# Polyethylene glycol treatment and the proteome of Passiflora edulis embryogenic callus during somatic embryo maturation

Embryogenic callus of sour passion fruit (Passiflora edulis 'UENF Rio Dourado') was matured on MS medium with or without 6% polyethylene glycol (PEG). Cultures spent seven days in the dark, then grew under a 16-hour photoperiod, and were sampled at day 14. High-molecular-weight PEG cannot enter cells, so it lowers the water potential of the medium and imposes a mild osmotic stress that favours embryo maturation. Proteins were identified against soybean (Glycine max) sequences, so names refer to soybean homologs.

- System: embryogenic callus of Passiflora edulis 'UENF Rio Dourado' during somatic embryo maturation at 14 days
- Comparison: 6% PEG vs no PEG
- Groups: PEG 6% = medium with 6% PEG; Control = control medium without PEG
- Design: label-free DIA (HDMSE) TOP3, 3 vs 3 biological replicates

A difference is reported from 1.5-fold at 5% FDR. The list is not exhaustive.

Of 505 proteins tested, 18 were higher and 2 lower in “PEG 6%” than in “Control”.

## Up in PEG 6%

| Gene | Protein | Factor | Consistent replicates |
| --- | --- | --- | --- |
| RCA03 | ATPase_AAA_core domain-containing protein | 8.8x | 3/3 |
| LOC100807416 | HATPase_c domain-containing protein | 3.1x | 3/3 |
| LOC100785490 | Superoxide dismutase | 3x | 3/3 |
| LOC100789951 | Glyceraldehyde-3-phosphate dehydrogenase | 2x | 3/3 |

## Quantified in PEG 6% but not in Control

| Symbol | Description | Replicates detected |
| --- | --- | --- |
| LOC547838 | Uncharacterized protein | 3/3 |
| LOC100788248 | Chaperonin CPN60-2, mitochondrial | 3/3 |
| TUFA | Elongation factor Tu, chloroplastic | 3/3 |
| SGF14n | 14_3_3 domain-containing protein | 3/3 |
| LOC100789561 | 60S ribosomal protein L12 | 3/3 |
| LOC100788228 | FAD-binding PCMH-type domain-containing protein | 3/3 |
| GLYMA_18G130500 | E1_dh domain-containing protein | 3/3 |
| LOC100788233 | FAD-binding PCMH-type domain-containing protein | 3/3 |
| RCA11 | Rubisco activase | 3/3 |
| GLYMA_06G268200 | Tubulin domain-containing protein | 3/3 |
| GLYMA_13G336200 | Triosephosphate isomerase | 3/3 |
| LOC100803020 | Succinate dehydrogenase [ubiquinone] flavoprotein subunit, mitochondrial | 3/3 |
| CAB2 | Chlorophyll a-b binding protein 2, chloroplastic | 3/3 |
| LOC100820068 | Pectinesterase | 3/3 |

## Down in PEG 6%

| Gene | Protein name | Factor | Consistent replicates |
| --- | --- | --- | --- |
| GLYMA_17G124500 | Tr-type G domain-containing protein | 6.7x | 3/3 |
| GLYMA_04G221300 | Superoxide dismutase | 2.7x | 3/3 |

Several chloroplast proteins were detected only in PEG-treated callus: Rubisco activase, chlorophyll a-b binding protein 2 and chloroplastic elongation factor Tu. A Rubisco activase-related AAA ATPase also rose almost ninefold, which points to plastid and photosynthetic development in the maturing embryos after transfer to light. Two superoxide dismutase isoforms moved in opposite directions.